Protein abundance in human THP-1 monocytic leukemia cells [1-237 of 3794]

THP-1 is a human acute monocytic leukemia cell line carrying an MLL-AF9 fusion, and it is widely used as a model of monocytes and macrophages. Cells were grown in RPMI 1640 with 2-mercaptoethanol. Whole-cell lysates were then digested, fractionated at high pH and analysed by label-free mass spectrometry, as part of a search for peptides translated from long non-coding RNAs.

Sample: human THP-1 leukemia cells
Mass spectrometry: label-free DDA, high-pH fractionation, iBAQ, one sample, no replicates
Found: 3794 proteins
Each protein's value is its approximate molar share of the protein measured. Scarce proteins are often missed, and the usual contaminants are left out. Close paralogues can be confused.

1. H4C1, Histone H4 | 26000 ppm
2. H3-3A, Histone H3.3 | 18000 ppm
3. H2AC14/H2AC11/H2AJ/…, Histone H2A type 1-J | 15000 ppm
4. RPL18, Large ribosomal subunit protein eL18 | 13000 ppm
5. TUBA1B/TUBA4A, Tubulin alpha-1B chain | 13000 ppm
6. PFN1, Profilin-1 | 13000 ppm
7. HSPE1, 10 kDa heat shock protein, mitochondrial | 12000 ppm
8. GAPDH, Glyceraldehyde-3-phosphate dehydrogenase | 12000 ppm
9. H2BC4/H2BC12, Histone H2B type 1-C/E/F/G/I | 11000 ppm
10. RAN, GTP-binding nuclear protein Ran | 10000 ppm
11. RPL22, Large ribosomal subunit protein eL22 | 9700 ppm
12. ACTB, Actin, cytoplasmic 1 | 9600 ppm
13. ENO1, Alpha-enolase | 9300 ppm
14. TUBB4B/TUBB4A, Tubulin beta-4B chain | 8800 ppm
15. RPLP2, Large ribosomal subunit protein P2 | 8700 ppm
16. PRDX1, Peroxiredoxin-1 | 8500 ppm
17. HSP90AB1, Heat shock protein HSP 90-beta | 7900 ppm
18. RPL27A, Large ribosomal subunit protein uL15 | 7800 ppm
19. CFL1, Cofilin-1 | 7600 ppm
20. RPSA, Small ribosomal subunit protein uS2 | 7500 ppm
21. LDHA, L-lactate dehydrogenase A chain | 7200 ppm
22. RPS8, Small ribosomal subunit protein eS8 | 7000 ppm
23. HNRNPD, Heterogeneous nuclear ribonucleoprotein D0 | 6900 ppm
24. RPLP1, Large ribosomal subunit protein P1 | 6700 ppm
25. MIF, Macrophage migration inhibitory factor | 6500 ppm
26. RANBP1, Ran-specific GTPase-activating protein | 6300 ppm
27. TUBB, Tubulin beta chain | 6100 ppm
28. LDHB, L-lactate dehydrogenase B chain | 5900 ppm
29. MDH2, Malate dehydrogenase, mitochondrial | 5800 ppm
30. FAU, Ubiquitin-like FUBI-ribosomal protein eS30 fusion protein | 5800 ppm
31. HNRNPC, Heterogeneous nuclear ribonucleoproteins C1/C2 | 5700 ppm
32. EEF1A1, Elongation factor 1-alpha 1 | 5600 ppm
33. RPS27A/UBA52, Ubiquitin-ribosomal protein eS31 fusion protein | 5600 ppm
34. RPS5, Small ribosomal subunit protein uS7 | 5500 ppm
35. RPL23A, Large ribosomal subunit protein uL23 | 5400 ppm
36. RPS25, Small ribosomal subunit protein eS25 | 5300 ppm
37. EEF2, Elongation factor 2 | 5300 ppm
38. SRSF7/SRSF3, Serine/arginine-rich splicing factor 7 | 5100 ppm
39. NACA, Nascent polypeptide-associated complex subunit alpha | 5100 ppm
40. HNRNPA2B1, Heterogeneous nuclear ribonucleoproteins A2/B1 | 4900 ppm
41. HNRNPA1, Heterogeneous nuclear ribonucleoprotein A1 | 4900 ppm
42. ALDOA, Fructose-bisphosphate aldolase A | 4800 ppm
43. ATP5F1B, ATP synthase F(1) complex subunit beta, mitochondrial | 4600 ppm
44. HSPA8, Heat shock cognate 71 kDa protein | 4500 ppm
45. CCT8, T-complex protein 1 subunit theta | 4400 ppm
46. RPL12, Large ribosomal subunit protein uL11 | 4300 ppm
47. YWHAZ, 14-3-3 protein zeta/delta | 4300 ppm
48. PRDX6, Peroxiredoxin-6 | 4200 ppm
49. STMN1, Stathmin | 4100 ppm
50. RPS16, Small ribosomal subunit protein uS9 | 4000 ppm
51. RPS12, Small ribosomal subunit protein eS12 | 4000 ppm
52. GSTP1, Glutathione S-transferase P | 3900 ppm
53. TPI1, Triosephosphate isomerase | 3900 ppm
54. RPS17, Small ribosomal subunit protein eS17 | 3800 ppm
55. ANP32B, Acidic leucine-rich nuclear phosphoprotein 32 family member B | 3600 ppm
56. RPL14, Large ribosomal subunit protein eL14 | 3500 ppm
57. HSPA1A/HSPA1B, Heat shock 70 kDa protein 1A | 3500 ppm
58. RPL37A, Large ribosomal subunit protein eL43 | 3500 ppm
59. CCT3, T-complex protein 1 subunit gamma | 3400 ppm
60. RACK1, Small ribosomal subunit protein RACK1 | 3400 ppm
61. RPS23, Small ribosomal subunit protein uS12 | 3300 ppm
62. SOD1, Superoxide dismutase [Cu-Zn] | 3300 ppm
63. EEF1B2, Elongation factor 1-beta | 3200 ppm
64. RPS3, Small ribosomal subunit protein uS3 | 3200 ppm
65. SLC25A5, ADP/ATP translocase 2 | 3200 ppm
66. HSPD1, 60 kDa heat shock protein, mitochondrial | 3200 ppm
67. RPL21, Large ribosomal subunit protein eL21 | 3200 ppm
68. TCP1, T-complex protein 1 subunit alpha | 3200 ppm
69. SUB1, Activated RNA polymerase II transcriptional coactivator p15 | 3100 ppm
70. PGK1, Phosphoglycerate kinase 1 | 3000 ppm
71. ERH, Enhancer of rudimentary homolog | 3000 ppm
72. RPL4, Large ribosomal subunit protein uL4 | 2900 ppm
73. TALDO1, Transaldolase | 2900 ppm
74. RPL24, Large ribosomal subunit protein eL24 | 2900 ppm
75. HMGB1/HMGB1P1, High mobility group protein B1 | 2800 ppm
76. RPL18A, Large ribosomal subunit protein eL20 | 2800 ppm
77. RPL9, Large ribosomal subunit protein uL6 | 2800 ppm
78. RPS2, Small ribosomal subunit protein uS5 | 2700 ppm
79. NME2, Nucleoside diphosphate kinase B | 2700 ppm
80. PA2G4, Proliferation-associated protein 2G4 | 2700 ppm
81. RPL23, Large ribosomal subunit protein uL14 | 2600 ppm
82. RPS13, Small ribosomal subunit protein uS15 | 2600 ppm
83. H1-2/H1-4/H1-3, Histone H1.2 | 2600 ppm
84. RPLP0, Large ribosomal subunit protein uL10 | 2500 ppm
85. AHCY, Adenosylhomocysteinase | 2500 ppm
86. ST13P4/ST13, Putative protein FAM10A4 | 2500 ppm
87. RPS27L, Ribosomal protein eS27-like | 2500 ppm
88. DDX39B, Spliceosome RNA helicase DDX39B | 2500 ppm
89. CCT2, T-complex protein 1 subunit beta | 2500 ppm
90. RPS19, Small ribosomal subunit protein eS19 | 2400 ppm
91. RPL8, Large ribosomal subunit protein uL2 | 2400 ppm
92. RPS3A, Small ribosomal subunit protein eS1 | 2400 ppm
93. RPL13, Large ribosomal subunit protein eL13 | 2400 ppm
94. TAGLN2, Transgelin-2 | 2400 ppm
95. RPS20, Small ribosomal subunit protein uS10 | 2400 ppm
96. RPL13A, Large ribosomal subunit protein uL13 | 2300 ppm
97. RPL35, Large ribosomal subunit protein uL29 | 2300 ppm
98. RPL7A, Large ribosomal subunit protein eL8 | 2300 ppm
99. RPS24, Small ribosomal subunit protein eS24 | 2300 ppm
100. YWHAE, 14-3-3 protein epsilon | 2200 ppm
101. RPL36, Large ribosomal subunit protein eL36 | 2200 ppm
102. HSP90AA1, Heat shock protein HSP 90-alpha | 2200 ppm
103. EEF1G, Elongation factor 1-gamma | 2200 ppm
104. PCBP2, Poly(rC)-binding protein 2 | 2200 ppm
105. PAICS, Bifunctional phosphoribosylaminoimidazole carboxylase/phosphoribosylaminoimidazole succinocarboxamide synthetase | 2100 ppm
106. PTGES3, Prostaglandin E synthase 3 | 2100 ppm
107. CCT4, T-complex protein 1 subunit delta | 2100 ppm
108. PHB1, Prohibitin 1 | 2100 ppm
109. VDAC1, Non-selective voltage-gated ion channel VDAC1 | 2100 ppm
110. SPCS1, Signal peptidase complex subunit 1 | 2100 ppm
111. RPS6, Small ribosomal subunit protein eS6 | 2100 ppm
112. FSCN1, Fascin | 2000 ppm
113. RPL11, Large ribosomal subunit protein uL5 | 2000 ppm
114. ELOC, Elongin-C | 2000 ppm
115. PPIA, Peptidyl-prolyl cis-trans isomerase A | 2000 ppm
116. PKM, Pyruvate kinase PKM | 2000 ppm
117. HSPB1, Heat shock protein beta-1 | 2000 ppm
118. CIRBP, Cold-inducible RNA-binding protein | 1900 ppm
119. LRRC59, Leucine-rich repeat-containing protein 59 | 1900 ppm
120. HSPA9, Stress-70 protein, mitochondrial | 1900 ppm
121. EIF4A1, Eukaryotic initiation factor 4A-I | 1900 ppm
122. HNRNPK, Heterogeneous nuclear ribonucleoprotein K | 1900 ppm
123. NDUFA4, Cytochrome c oxidase subunit NDUFA4 | 1800 ppm
124. HNRNPH1, Heterogeneous nuclear ribonucleoprotein H | 1800 ppm
125. CCT7, T-complex protein 1 subunit eta | 1800 ppm
126. SNRPD2, Small nuclear ribonucleoprotein Sm D2 | 1800 ppm
127. HNRNPU, Heterogeneous nuclear ribonucleoprotein U | 1800 ppm
128. RPL6, Large ribosomal subunit protein eL6 | 1800 ppm
129. HSPA5, Endoplasmic reticulum chaperone BiP | 1800 ppm
130. ATP5PO, ATP synthase peripheral stalk subunit OSCP, mitochondrial | 1800 ppm
131. HNRNPAB, Heterogeneous nuclear ribonucleoprotein A/B | 1700 ppm
132. CBX3, Chromobox protein homolog 3 | 1700 ppm
133. PSME3, Proteasome activator complex subunit 3 | 1700 ppm
134. CLNS1A, Methylosome subunit pICln | 1700 ppm
135. PPA1, Inorganic pyrophosphatase | 1700 ppm
136. UBXN1, UBX domain-containing protein 1 | 1700 ppm
137. RPS11, Small ribosomal subunit protein uS17 | 1700 ppm
138. TPT1, Translationally-controlled tumor protein | 1700 ppm
139. SNRPD1, Small nuclear ribonucleoprotein Sm D1 | 1700 ppm
140. RPS10/RPS10P5, Small ribosomal subunit protein eS10 | 1700 ppm
141. CCT5, T-complex protein 1 subunit epsilon | 1600 ppm
142. RPL15, Large ribosomal subunit protein eL15 | 1600 ppm
143. RPL5, Large ribosomal subunit protein uL18 | 1600 ppm
144. CRKL, Crk-like protein | 1600 ppm
145. VDAC2, Non-selective voltage-gated ion channel VDAC2 | 1600 ppm
146. RAC2, Ras-related C3 botulinum toxin substrate 2 | 1600 ppm
147. RPL10A, Large ribosomal subunit protein uL1 | 1600 ppm
148. PEBP1, Phosphatidylethanolamine-binding protein 1 | 1600 ppm
149. RPL7, Large ribosomal subunit protein uL30 | 1600 ppm
150. DDT/DDTL, D-dopachrome decarboxylase | 1500 ppm
151. RPL32, Large ribosomal subunit protein eL32 | 1500 ppm
152. ELAVL1, ELAV-like protein 1 | 1500 ppm
153. ATP5F1A, ATP synthase F(1) complex subunit alpha, mitochondrial | 1500 ppm
154. EEF1D, Elongation factor 1-delta | 1500 ppm
155. ATP5MG, ATP synthase F(0) complex subunit g, mitochondrial | 1500 ppm
156. CYCS, Cytochrome c | 1500 ppm
157. TIMM13, Mitochondrial import inner membrane translocase subunit Tim13 | 1500 ppm
158. CS, Citrate synthase, mitochondrial | 1400 ppm
159. ELOB, Elongin-B | 1400 ppm
160. HNRNPA3, Heterogeneous nuclear ribonucleoprotein A3 | 1400 ppm
161. COX4I1, Cytochrome c oxidase subunit 4 isoform 1, mitochondrial | 1400 ppm
162. RAP1B/RAP1BL, Ras-related protein Rap-1b | 1400 ppm
163. DDX17, Probable ATP-dependent RNA helicase DDX17 | 1400 ppm
164. NDUFAB1, Acyl carrier protein, mitochondrial | 1400 ppm
165. SNRPE, Small nuclear ribonucleoprotein E | 1400 ppm
166. ANXA1, Annexin A1 | 1400 ppm
167. TUFM, Elongation factor Tu, mitochondrial | 1400 ppm
168. RAB11A/RAB11B, Ras-related protein Rab-11A | 1300 ppm
169. RPL38, Large ribosomal subunit protein eL38 | 1300 ppm
170. RHOA, Transforming protein RhoA | 1300 ppm
171. RAB6A, Ras-related protein Rab-6A | 1300 ppm
172. PSMA6, Proteasome subunit alpha type-6 | 1300 ppm
173. SLC25A3, Solute carrier family 25 member 3 | 1300 ppm
174. EIF6, Eukaryotic translation initiation factor 6 | 1300 ppm
175. BLVRB, Flavin reductase (NADPH) | 1300 ppm
176. RBMX/RBMXL1, RNA-binding motif protein, X chromosome | 1300 ppm
177. CANX, Calnexin | 1300 ppm
178. MDH1, Malate dehydrogenase, cytoplasmic | 1300 ppm
179. HNRNPM, Heterogeneous nuclear ribonucleoprotein M | 1300 ppm
180. PDIA6, Protein disulfide-isomerase A6 | 1300 ppm
181. ETFA, Electron transfer flavoprotein subunit alpha, mitochondrial | 1200 ppm
182. ATP5F1C, ATP synthase F(1) complex subunit gamma, mitochondrial | 1200 ppm
183. RAB7A, Ras-related protein Rab-7a | 1200 ppm
184. GPI, Glucose-6-phosphate isomerase | 1200 ppm
185. RPS9, Small ribosomal subunit protein uS4 | 1200 ppm
186. PPIB, Peptidyl-prolyl cis-trans isomerase B | 1200 ppm
187. APEX1, DNA repair nuclease/redox regulator APEX1 | 1200 ppm
188. CLIC1, Chloride intracellular channel protein 1 | 1100 ppm
189. CAP1, Adenylyl cyclase-associated protein 1 | 1100 ppm
190. PGD, 6-phosphogluconate dehydrogenase, decarboxylating | 1100 ppm
191. CALM3/CALM2/CALM1, Calmodulin-3 | 1100 ppm
192. SSR4, Translocon-associated protein subunit delta | 1100 ppm
193. CHCHD2/CHCHD2P9, Coiled-coil-helix-coiled-coil-helix domain-containing protein 2 | 1100 ppm
194. SFPQ, Splicing factor, proline- and glutamine-rich | 1100 ppm
195. VDAC3, Non-selective voltage-gated ion channel VDAC3 | 1100 ppm
196. EIF5A/EIF5AL1, Eukaryotic translation initiation factor 5A-1 | 1100 ppm
197. NUDT5, ADP-sugar pyrophosphatase | 1100 ppm
198. YWHAB, 14-3-3 protein beta/alpha | 1100 ppm
199. ANP32E, Acidic leucine-rich nuclear phosphoprotein 32 family member E | 1100 ppm
200. KHDRBS1, KH domain-containing, RNA-binding, signal transduction-associated protein 1 | 1100 ppm
201. SERBP1, SERPINE1 mRNA-binding protein 1 | 1100 ppm
202. MIS12, Protein MIS12 homolog | 1100 ppm
203. CCT6A, T-complex protein 1 subunit zeta | 1100 ppm
204. RTN4, Reticulon-4 | 1100 ppm
205. ANP32A, Acidic leucine-rich nuclear phosphoprotein 32 family member A | 1100 ppm
206. A8K6Q8, Transferrin receptor protein 1 | 1100 ppm
207. YWHAQ, 14-3-3 protein theta | 1100 ppm
208. ACTN4, Alpha-actinin-4 | 1100 ppm
209. GDI2, Rab GDP dissociation inhibitor beta | 1100 ppm
210. CDK1, Cyclin-dependent kinase 1 | 1100 ppm
211. SYNCRIP, Synaptotagmin binding cytoplasmic RNA interacting protein | 1100 ppm
212. PCBP1, Poly(rC)-binding protein 1 | 1000 ppm
213. ACP1, Low molecular weight phosphotyrosine protein phosphatase | 1000 ppm
214. ATIC, Bifunctional purine biosynthesis protein ATIC | 1000 ppm
215. DLD, Dihydrolipoyl dehydrogenase, mitochondrial | 1000 ppm
216. RPS4X/RPS4Y1, Small ribosomal subunit protein eS4, X isoform | 1000 ppm
217. RAB10, Ras-related protein Rab-10 | 1000 ppm
218. PABPN1, Polyadenylate-binding protein 2 | 1000 ppm
219. TARS1, Threonine--tRNA ligase 1, cytoplasmic | 990 ppm
220. ENO2, Gamma-enolase | 970 ppm
221. MT-CO2, Cytochrome c oxidase subunit 2 | 970 ppm
222. SRP14, Signal recognition particle 14 kDa protein | 970 ppm
223. GOT2, Aspartate aminotransferase, mitochondrial | 950 ppm
224. TOMM40, Mitochondrial import receptor subunit TOM40 homolog | 940 ppm
225. ASNS, Asparagine synthetase [glutamine-hydrolyzing] | 930 ppm
226. DAZAP1, DAZ-associated protein 1 | 930 ppm
227. RPS14, Small ribosomal subunit protein uS11 | 930 ppm
228. EIF1/EIF1B, Eukaryotic translation initiation factor 1 | 920 ppm
229. FUS, RNA-binding protein FUS | 910 ppm
230. UROD, Uroporphyrinogen decarboxylase | 880 ppm
231. RUVBL2, RuvB-like 2 | 880 ppm
232. RPA2, Replication protein A 32 kDa subunit | 880 ppm
233. PSMB5, Proteasome subunit beta type-5 | 870 ppm
234. ARPC4, Actin-related protein 2/3 complex subunit 4 | 870 ppm
235. KPNA2, Importin subunit alpha-1 | 870 ppm
236. FASN, Fatty acid synthase | 870 ppm
237. CAPZA1, F-actin-capping protein subunit alpha-1 | 860 ppm

Histones, ribosomal proteins, tubulins and glycolytic enzymes dominate, together with the microtubule regulator stathmin, which is consistent with proliferating cells.